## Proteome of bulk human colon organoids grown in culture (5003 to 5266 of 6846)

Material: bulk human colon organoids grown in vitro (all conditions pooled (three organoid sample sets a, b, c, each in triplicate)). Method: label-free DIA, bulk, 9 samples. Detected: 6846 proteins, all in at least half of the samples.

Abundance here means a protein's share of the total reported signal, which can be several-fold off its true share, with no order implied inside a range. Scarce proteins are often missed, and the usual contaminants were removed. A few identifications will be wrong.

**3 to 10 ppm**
* ABCF3
* ACP5
* AJUBA
* AKTIP
* ALDH3B1
* ANKFY1
* ANO6
* APC
* ARFGEF2
* ASMTL
* ATG12
* ATRX
* B3GNT8
* B4GALT4
* BDH2
* BLOC1S6
* BPGM
* BRD2
* BUD31
* C2CD5
* C6orf120
* CADM4
* CAPN7
* CASP4
* CASP8
* CBLC
* CCDC51
* CCNT1
* CDH5
* CDK5
* CDR2
* CENPF
* CGREF1
* CHD8
* CLP1
* CNNM2
* CNOT11
* COIL
* COL9A1
* COMMD5
* CYP2A7
* CYSRT1
* CYTH2
* DCAF1
* DDX41
* DDX56
* DENND10
* DGLUCY
* DHX29
* DMAP1
* DOCK1
* DOCK6
* DUOX2
* DUSP23
* EEPD1
* EHMT1
* EIF4E2
* ELMO3
* ERCC6L
* ERICH5
* ERLEC1
* ESRP2
* FAM204A
* FAM83G
* FBXL8
* FHOD1
* FKBP10
* FKBPL
* FOS
* FXR2
* GBA2
* GFM2
* GFOD1
* GGACT
* GIT2
* GMIP
* GPATCH1
* GPR108
* GSE1
* GTF3C1
* GTF3C2
* GULP1
* H6PD
* HACD3
* HARS2
* HEATR1
* HEPACAM2
* HIKESHI
* HKDC1
* HLCS
* HMG20B
* HPDL
* HRG
* IL32
* IL6ST
* INTS13
* INTS14
* INTS3
* INTS6
* INTS9
* ITGA1
* ITGB5
* ITM2B
* ITPR2
* KEAP1
* KRCC1
* KRT7
* KYAT1
* LARP1B
* LCMT1
* LGALS7
* LGALS9C
* LGR4
* LOXL4
* LPIN3
* LPL
* LRP10
* LRP4
* LRWD1
* LTBP4
* LUM
* LURAP1L
* LYSMD1
* LYSMD2
* MAFG
* MAPK8
* MCCC1
* MDC1
* MGAT1
* MGAT2
* MGRN1
* MICU1
* MIOS
* MON1B
* MOV10
* MPDU1
* MRPL2
* MRPL20
* MRPL27
* MRPL4
* MRPS18C
* MSX2
* MTFR1
* MTMR1
* MTMR12
* MUC4
* MYD88
* MYEF2
* MYO9B
* NAP1L5
* NAPEPLD
* NBEAL2
* NCOA3
* NDUFA9
* NFS1
* NOC3L
* NOL10
* NOL6
* NOL8
* NR2C2AP
* NUP188
* OARD1
* OAS3
* OBI1
* OSBPL10
* OSBPL11
* PAGR1
* PARG
* PARP10
* PARP14
* PARP9
* PDCD2L
* PDLIM4
* PGAP6
* PHC3
* PHF3
* PHIP
* PI4K2A
* PI4KB
* PIGS
* PLIN2
* PNO1
* POU2F1
* PPAN
* PPCDC
* PPIL2
* PREPL
* PRKD2
* PRODH
* PRPF18
* PRR14L
* PSMG3
* PTGIS
* PYROXD1
* PYY
* R3HCC1L
* RAD18
* RALGAPA2
* RAVER2
* RBP2
* RCOR3
* REST
* RIN2
* RIPK2
* RNF141
* RNF187
* RPP25
* RRAS2
* RRM2B
* RSPH1
* SBNO1
* SCRN3
* SERINC5
* SERPINI1
* SFXN2
* SH3BP4
* SH3PXD2A
* SHOC2
* SIRT3
* SLC25A4
* SMIM24
* SMPD1
* SMTN
* SNX18
* SPAST
* SPC24
* SPPL2B
* SPTA1
* SPTB
* SRFBP1
* SSR2
* STAT5B
* STX16
* SYK
* TACSTD2
* TAF9
* TBK1
* TDRD3
* TDRD7
* TERF2
* TEX10
* TFDP1
* THSD4
* TMEM106B
* TMEM63A
* TP53I11
* TRIM33
* TRIP13
* TRMT5
* TRUB1
* TSPO
* UBE2T
* UBL7
* UBP1
* UCK2
* USP25
* USP4
* UTP18
* UTP25
* VEZF1
* VWA5A
* WIPI2
* ZNF280C
* ZNF292